FTN_0958 (Peroxiredoxin, AhpC-TSA family protein), Francisella tularensis

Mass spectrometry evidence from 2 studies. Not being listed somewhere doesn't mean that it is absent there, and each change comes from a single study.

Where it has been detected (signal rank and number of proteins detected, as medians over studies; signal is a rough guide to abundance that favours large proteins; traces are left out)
- cultured cells; no. 140 of 1300 (1 study)

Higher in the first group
- membrane-enriched fraction of Francisella tularensis subsp. novicida U112 cultures; lpxD1 null mutant vs wild type, both at 21 °C: 2.3x (n=3)
- membrane-enriched fraction of Francisella tularensis subsp. novicida U112 cultures; lpxD1 null mutant vs wild type, both at 25 °C: 1.7x (n=3)